== Proximity labelling around L115R mutant cysteine string protein α (DNAJC5) in rat PC12 cells ==

Rat PC12 neuroendocrine cells stably expressed either miniTurbo fused to cysteine string protein α (CSPα, DNAJC5) carrying the L115R mutation, or miniTurbo alone, and both were given biotin. Biotinylated proteins were captured on streptavidin beads and identified by mass spectrometry. L115R is one of the mutations that cause autosomal dominant adult-onset neuronal ceroid lipofuscinosis, and it is reported to mislocalise CSPα. Proteins enriched over the miniTurbo-only control would mark neighbours of the mutant protein in living cells.

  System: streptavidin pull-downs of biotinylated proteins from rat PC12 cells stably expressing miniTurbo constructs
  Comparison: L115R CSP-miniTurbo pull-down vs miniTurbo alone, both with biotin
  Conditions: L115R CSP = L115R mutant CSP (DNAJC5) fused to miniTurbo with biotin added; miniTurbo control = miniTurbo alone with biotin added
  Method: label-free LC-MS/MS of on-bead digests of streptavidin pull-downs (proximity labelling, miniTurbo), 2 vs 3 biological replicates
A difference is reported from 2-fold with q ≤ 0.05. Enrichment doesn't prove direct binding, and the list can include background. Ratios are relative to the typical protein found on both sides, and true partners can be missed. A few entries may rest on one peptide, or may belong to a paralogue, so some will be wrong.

Of 2202 proteins tested, 1 was enriched.

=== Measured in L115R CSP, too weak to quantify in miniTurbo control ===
  Dnajc5 DnaJ homolog subfamily C member 5 [P60905] — 2/2 replicates

The bait, DnaJ homolog subfamily C member 5, is enriched over the miniTurbo-only control, as expected from self-biotinylation. The mutant condition has only two replicates, which limits the power to detect other enriched neighbours.